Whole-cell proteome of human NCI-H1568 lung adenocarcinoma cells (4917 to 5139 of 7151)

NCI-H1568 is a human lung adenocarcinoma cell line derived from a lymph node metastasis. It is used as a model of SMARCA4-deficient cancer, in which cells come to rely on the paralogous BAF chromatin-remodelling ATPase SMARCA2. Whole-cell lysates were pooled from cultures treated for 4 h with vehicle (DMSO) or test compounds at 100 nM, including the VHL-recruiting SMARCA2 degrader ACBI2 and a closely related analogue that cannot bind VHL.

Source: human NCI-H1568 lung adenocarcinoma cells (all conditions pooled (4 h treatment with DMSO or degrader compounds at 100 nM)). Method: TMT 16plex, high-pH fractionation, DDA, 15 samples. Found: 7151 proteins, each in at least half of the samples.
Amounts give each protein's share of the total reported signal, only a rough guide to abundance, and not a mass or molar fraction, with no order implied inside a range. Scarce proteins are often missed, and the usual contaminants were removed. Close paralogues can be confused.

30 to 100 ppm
  ATP-binding cassette sub-family B member 6 (ABCB6) [Q9NP58]
  Alpha/beta hydrolase domain-containing protein 17C (ABHD17C) [Q6PCB6]
  Adipogenesis regulatory factor (ADIRF) [Q15847]
  Aryl hydrocarbon receptor (AHR) [P35869]
  CD166 antigen (ALCAM) [Q13740]
  Dol-P-Glc:Glc(2)Man(9)GlcNAc(2)-PP-Dol alpha-1,2-glucosyltransferase (ALG10B/ALG10) [Q5I7T1]
  Angiomotin-like protein 1 (AMOTL1) [Q8IY63]
  Anaphase-promoting complex subunit 10 (ANAPC10) [Q9UM13]
  Protein angel homolog 1 (ANGEL1) [Q9UNK9]
  Ankyrin repeat domain-containing protein 13A (ANKRD13A) [Q8IZ07]
  Serine/threonine-protein kinase A-Raf (ARAF) [P10398]
  Aryl hydrocarbon receptor nuclear translocator (ARNT) [P27540]
  Histone chaperone ASF1B (ASF1B) [Q9NVP2]
  Activating transcription factor 7-interacting protein 1 (ATF7IP) [Q6VMQ6]
  Atrophin-1 (ATN1) [P54259]
  ATP synthase F(0) complex subunit e, mitochondrial (ATP5ME) [P56385]
  V-type proton ATPase 116 kDa subunit a 4 (ATP6V0A4) [Q9HBG4]
  BCAS3 microtubule associated cell migration factor (BCAS3) [Q9H6U6]
  BLOC-1-related complex subunit 6 (BORCS6) [Q96GS4]
  Bromodomain-containing protein 7 (BRD7) [Q9NPI1]
  BRI3-binding protein (BRI3BP) [Q8WY22]
  B box and SPRY domain-containing protein (BSPRY) [Q5W0U4]
  Caspase-2 (CASP2) [P42575]
  Cell division cycle protein 20 homolog (CDC20) [Q12834]
  Cdc42 effector protein 4 (CDC42EP4) [Q9H3Q1]
  Cell division control protein 45 homolog (CDC45) [O75419]
  Cell division cycle-associated protein 3 (CDCA3) [Q99618]
  Carbohydrate sulfotransferase 14 (CHST14) [Q8NCH0]
  Protein CMSS1 (CMSS1) [Q9BQ75]
  CCR4-NOT transcription complex subunit 11 (CNOT11) [Q9UKZ1]
  CCR4-NOT transcription complex subunit 7 (CNOT7) [Q9UIV1]
  COP9 signalosome complex subunit 7b (COPS7B) [Q9H9Q2]
  2-methoxy-6-polyprenyl-1,4-benzoquinol methylase, mitochondrial (COQ5) [Q5HYK3]
  Ubiquinone biosynthesis protein COQ9, mitochondrial (COQ9) [O75208]
  CXXC-type zinc finger protein 1 (CXXC1) [Q9P0U4]
  Cytochrome b5 reductase 4 (CYB5R4) [Q7L1T6]
  Cytohesin-1 (CYTH1) [Q15438]
  Death-associated protein kinase 1 (DAPK1) [P53355]
  dCTP pyrophosphatase 1 (DCTPP1) [Q9H773]
  DnaJ homolog subfamily B member 14 (DNAJB14) [Q8TBM8]
  Deoxyhypusine hydroxylase (DOHH) [Q9BU89]
  ELL-associated factor 1 (EAF1) [Q96JC9]
  ETS domain-containing transcription factor ERF (ERF) [P50548]
  Ergosterol biosynthetic protein 28 homolog (ERG28) [Q9UKR5]
  Ena/VASP-like protein (EVL) [Q9UI08]
  Exosome complex component CSL4 (EXOSC1) [Q9Y3B2]
  Exostosin-like 3 (EXTL3) [O43909]
  Protein FAM76B (FAM76B) [Q5HYJ3]
  Protein FAM83G (FAM83G) [A6ND36]
  F-box only protein 11 (FBXO11) [Q86XK2]
  FHF complex subunit HOOK-interacting protein 2B (FHIP2B) [Q86V87]
  Fidgetin-like protein 1 (FIGNL1) [Q6PIW4]
  Fos-related antigen 1 (FOSL1) [P15407]
  Vitamin K-dependent gamma-carboxylase (GGCX) [P38435]
  Geranylgeranyl pyrophosphate synthase (GGPS1) [O95749]
  DNA replication complex GINS protein PSF2 (GINS2) [Q9Y248]
  Glycerol kinase (GK/GK3) [P32189]
  Glypican-4 (GPC4) [O75487]
  Gasdermin-A (GSDMA) [Q96QA5]
  Very-long-chain (3R)-3-hydroxyacyl-CoA dehydratase 2 (HACD2) [Q6Y1H2]
  HAUS augmin-like complex subunit 1 (HAUS1) [Q96CS2]
  HAUS augmin-like complex subunit 6 (HAUS6) [Q7Z4H7]
  Protein HID1 (HID1) [Q8IV36]
  Huntingtin-interacting protein 1 (HIP1) [O00291]
  High mobility group nucleosome-binding domain-containing protein 3 (HMGN3) [Q15651]
  High mobility group nucleosome-binding domain-containing protein 4 (HMGN4) [O00479]
  T-cell immunomodulatory protein (ITFG1) [Q8TB96]
  Isovaleryl-CoA dehydrogenase, mitochondrial (IVD) [P26440]
  Histone acetyltransferase KAT6A (KAT6A) [Q92794]
  Uncharacterized protein KIAA1143 (KIAA1143) [Q96AT1]
  DNA/RNA-binding protein KIN17 (KIN) [O60870]
  Lipase maturation factor 2 (LMF2) [Q9BU23]
  Serine/threonine-protein kinase LMTK2 (LMTK2) [Q8IWU2]
  Leucine-rich repeat serine/threonine-protein kinase 2 (LRRK2) [Q5S007]
  Lymphocyte antigen 6K (LY6K) [Q17RY6]
  Metastasis-associated in colon cancer protein 1 (MACC1) [Q6ZN28]
  Mitogen-activated protein kinase 3 (MAPK3) [P27361]
  Myc-associated zinc finger protein (MAZ) [P56270]
  Chromatin modification-related protein MEAF6 (MEAF6) [Q9HAF1]
  E3 ubiquitin-protein ligase MIB1 (MIB1) [Q86YT6]
  Protein MMS22-like (MMS22L) [Q6ZRQ5]
  Large ribosomal subunit protein uL22m (MRPL22) [Q9NWU5]
  Large ribosomal subunit protein uL24m (MRPL24) [Q96A35]
  Mitochondrial amidoxime reducing component 2 (MTARC2) [Q969Z3]
  Phosphatidylinositol-3,5-bisphosphate 3-phosphatase MTMR2 (MTMR2) [Q13614]
  Myotubularin-related protein 9 (MTMR9) [Q96QG7]
  Metaxin-3 (MTX3) [Q5HYI7]
  NEDD4-binding protein 2 (N4BP2) [Q86UW6]
  Glutamine-dependent NAD(+) synthetase (NADSYN1) [Q6IA69]
  NADH dehydrogenase [ubiquinone] iron-sulfur protein 6, mitochondrial (NDUFS6) [O75380]
  Non-structural maintenance of chromosomes element 4 homolog A (NSMCE4A) [Q9NXX6]
  5'-nucleotidase domain-containing protein 2 (NT5DC2) [Q9H857]
  Cancer-related nucleoside-triphosphatase (NTPCR) [Q9BSD7]
  Oxidized purine nucleoside triphosphate hydrolase (NUDT1) [P36639]
  Numb-like protein (NUMBL) [Q9Y6R0]
  Nucleoredoxin (NXN) [Q6DKJ4]
  ORM1-like protein 1 (ORMDL1) [Q9P0S3]
  Oxysterol-binding protein-related protein 1 (OSBPL1A) [Q9BXW6]
  Prolyl 3-hydroxylase 3 (P3H3) [Q8IVL6]
  Poly [ADP-ribose] polymerase 2 (PARP2) [Q9UGN5]
  Peroxisomal ATPase PEX6 (PEX6) [Q13608]
  Phosphomannomutase 1 (PMM1) [Q92871]
  Serine/threonine-protein phosphatase 2A catalytic subunit beta isoform (PPP2CB) [P62714]
  PRELI domain containing protein 3B (PRELID3B) [Q9Y3B1]
  Pseudouridylate synthase PUS7L (PUS7L) [Q9H0K6]
  Queuine tRNA-ribosyltransferase catalytic subunit 1 (QTRT1) [Q9BXR0]
  RNA guanine-N7 methyltransferase activating subunit (RAMAC/RAMACL) [Q9BTL3]
  Rap1 GTPase-activating protein 2 (RAP1GAP2) [Q684P5]
  DNA-binding protein RFX5 (RFX5) [P48382]
  E3 ubiquitin-protein ligase RNF220 (RNF220) [Q5VTB9]
  Reactive oxygen species modulator 1 (ROMO1) [P60602]
  Ribosomal RNA processing protein 36 homolog (RRP36) [Q96EU6]
  Protein S100-P (S100P) [P25815]
  Spindle assembly abnormal protein 6 homolog (SASS6) [Q6UVJ0]
  Paired amphipathic helix protein Sin3b (SIN3B) [O75182]
  E3 ubiquitin-protein ligase SMURF2 (SMURF2) [Q9HAU4]
  Sorting nexin-18 (SNX18) [Q96RF0]
  Sorting nexin-7 (SNX7) [Q9UNH6]
  Signal peptidase complex subunit 1 (SPCS1) [Q9Y6A9]
  Signal peptide peptidase-like 2A (SPPL2A) [Q8TCT8]
  Cohesin subunit SA-3 (STAG3) [Q9UJ98]
  Signal transducer and activator of transcription 6 (STAT6) [P42226]
  Synaptogyrin-2 (SYNGR2) [O43760]
  TRAF family member-associated NF-kappa-B activator (TANK) [Q92844]
  TBC1 domain family member 10A (TBC1D10A) [Q9BXI6]
  TBC1 domain family member 14 (TBC1D14) [Q9P2M4]
  Telomeric repeat-binding factor 1 (TERF1) [P54274]
  Serine/threonine-protein kinase tousled-like 1 (TLK1) [Q9UKI8]
  Transmembrane protein 115 (TMEM115) [Q12893]
  Transmembrane protein 223 (TMEM223) [A0PJW6]
  Transmembrane protein 65 (TMEM65) [Q6PI78]
  Transmembrane protein with metallophosphoesterase domain (TMPPE) [Q6ZT21]
  tRNA 2'-phosphotransferase 1 (TRPT1) [Q86TN4]
  Tetraspanin-13 (TSPAN13) [O95857]
  Tetraspanin-4 (TSPAN4) [O14817]
  Tetratricopeptide repeat protein 17 (TTC17) [Q96AE7]
  Thioredoxin domain-containing protein 15 (TXNDC15) [Q96J42]
  Ubiquitin-like protein 7 (UBL7) [Q96S82]
  Vitamin K epoxide reductase complex subunit 1 (VKORC1) [Q9BQB6]
  WD repeat-containing protein 55 (WDR55) [Q9H6Y2]
  Xyloside xylosyltransferase 1 (XXYLT1) [Q8NBI6]
  Zinc finger protein 318 (ZNF318) [Q5VUA4]

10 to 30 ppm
  Alanyl-tRNA editing protein Aarsd1 (AARSD1) [Q9BTE6]
  ATP-binding cassette sub-family B member 10, mitochondrial (ABCB10) [Q9NRK6]
  ATP-binding cassette sub-family C member 4 (ABCC4) [O15439]
  Activating molecule in BECN1-regulated autophagy protein 1 (AMBRA1) [Q9C0C7]
  AP-3 complex subunit mu-2 (AP3M2) [P53677]
  Rho guanine nucleotide exchange factor 10 (ARHGEF10) [O15013]
  Rho guanine nucleotide exchange factor 28 (ARHGEF28) [Q8N1W1]
  Histone chaperone ASF1A (ASF1A) [Q9Y294]
  Cysteine protease ATG4C (ATG4C) [Q96DT6]
  Attractin (ATRN) [O75882]
  BLOC-1-related complex subunit 5 (BORCS5) [Q969J3]
  Ester hydrolase C11orf54 (C11orf54) [Q9H0W9]
  Mitochondrial protein C2orf69 (C2orf69) [Q8N8R5]
  Coiled-coil domain-containing protein 71L (CCDC71L) [Q8N9Z2]
  protein-serine/threonine phosphatase (CTDSP1) [H7C270]
  Cytoplasmic dynein 2 heavy chain 1 (DYNC2H1) [Q8NCM8]
  EEF1A lysine methyltransferase 4 (EEF1AKMT4/EEF1AKMT4-ECE2) [P0DPD7]
  Eukaryotic translation initiation factor 5A-2 (EIF5A2) [Q9GZV4]
  Endosome-associated-trafficking regulator 1 (ENTR1) [Q96C92]
  Constitutive coactivator of PPAR-gamma-like protein 2 (FAM120C) [Q9NX05]
  Protein fem-1 homolog B (FEM1B) [Q9UK73]
  Glutamine amidotransferase-like class 1 domain-containing protein 1 (GATD1) [Q8NB37]
  Ribosome-releasing factor 2, mitochondrial (GFM2) [Q969S9]
  Ganglioside GM2 activator (GM2A) [P17900]
  Glycerol-3-phosphate dehydrogenase 1-like protein (GPD1L) [Q8N335]
  Protein Aster-A (GRAMD1A) [Q96CP6]
  Probable E3 ubiquitin-protein ligase HECTD4 (HECTD4) [Q9Y4D8]
  Interferon-induced helicase C domain-containing protein 1 (IFIH1) [Q9BYX4]
  Katanin p60 ATPase-containing subunit A1 (KATNA1) [O75449]
  ER lumen protein-retaining receptor 1 (KDELR1/KDELR2) [P24390]
  Alpha-ketoglutarate dehydrogenase component 4 (KGD4) [P82909]
  Kinesin-like protein KIF18B (KIF18B) [Q86Y91]
  Histone-lysine N-methyltransferase 2B (KMT2B) [Q9UMN6]
  Ragulator complex protein LAMTOR4 (LAMTOR4) [Q0VGL1]
  Low-density lipoprotein receptor-related protein 11 (LRP11) [Q86VZ4]
  Mediator of RNA polymerase II transcription subunit 13-like (MED13L) [Q71F56]
  [F-actin]-monooxygenase MICAL2 (MICAL2) [O94851]
  Mitochondrial dynamics protein MIEF1 (MIEF1) [Q9NQG6]
  Large ribosomal subunit protein uL16m (MRPL16) [Q9NX20]
  Metal-response element-binding transcription factor 2 (MTF2) [Q9Y483]
  N-alpha-acetyltransferase 30 (NAA30) [Q147X3]
  Nuclear receptor subfamily 2 group C member 2 (NR2C2) [P49116]
  Nuclear receptor-binding factor 2 (NRBF2) [Q96F24]
  Peflin (PEF1) [Q9UBV8]
  Polyhomeotic-like protein 3 (PHC3) [Q8NDX5]
  Phosphatidylinositol N-acetylglucosaminyltransferase subunit A (PIGA) [P37287]
  Phosphatidylinositol 3-kinase regulatory subunit alpha (PIK3R1) [P27986]
  DNA-directed RNA polymerase II subunit RPB9 (POLR2I) [P36954]
  Prostasin (PRSS8) [Q16651]
  Ras-related protein Rab-8B (RAB8B) [Q92930]
  Rab-like protein 2B (RABL2B/RABL2A) [Q9UNT1]
  Serine/threonine-protein kinase RIO3 (RIOK3) [O14730]
  Ribonuclease T2 (RNASET2) [O00584]
  RING finger protein 141 (RNF141) [Q8WVD5]
  Protein S100-A14 (S100A14) [Q9HCY8]
  SH3 and PX domain-containing protein 2B (SH3PXD2B) [A1X283]
  NAD-dependent protein deacetylase sirtuin-2 (SIRT2) [Q8IXJ6]
  Solute carrier family 26 member 6 (SLC26A6) [Q9BXS9]
  Sodium-dependent phosphate transport protein 2C (SLC34A3) [Q8N130]
  Cationic amino acid transporter 2 (SLC7A2) [P52569]
  Pre-mRNA-splicing factor SLU7 (SLU7) [O95391]
  Sterol O-acyltransferase 1 (SOAT1) [P35610]
  Transcription factor SOX-15 (SOX15) [O60248]
  Afadin- and alpha-actinin-binding protein (SSX2IP) [Q9Y2D8]
  Tyrosine-protein kinase SYK (SYK) [P43405]
  Serine/threonine-protein kinase TAO1 (TAOK1) [Q7L7X3]
  TBC1 domain family member 22B (TBC1D22B) [Q9NU19]
  TATA-box-binding protein (TBP/TBPL2) [P20226]
  TERF1-interacting nuclear factor 2 (TINF2) [Q9BSI4]
  Tumor necrosis factor receptor superfamily member 10A (TNFRSF10A) [O00220]
  EKC/KEOPS complex subunit TPRKB (TPRKB) [Q9Y3C4]
  TraB domain-containing protein (TRABD) [Q9H4I3]
  E3 ubiquitin-protein ligase TRIM32 (TRIM32) [Q13049]
  Thiosulfate:glutathione sulfurtransferase (TSTD1) [Q8NFU3]
  Thioredoxin-like protein 4B (TXNL4B) [Q9NX01]
  Peroxisomal leader peptide-processing protease (TYSND1) [Q2T9J0]
  Ubiquinol-cytochrome c reductase complex assembly factor 1 (UQCC1) [Q9NVA1]
  Transcription cofactor vestigial-like protein 3 (VGLL3) [A8MV65]
  Zinc finger Y-chromosomal protein (ZFY/ZFX) [P08048]
  Zinc finger protein 143 (ZNF143) [P52747]
  Zinc finger protein 330 (ZNF330) [Q9Y3S2]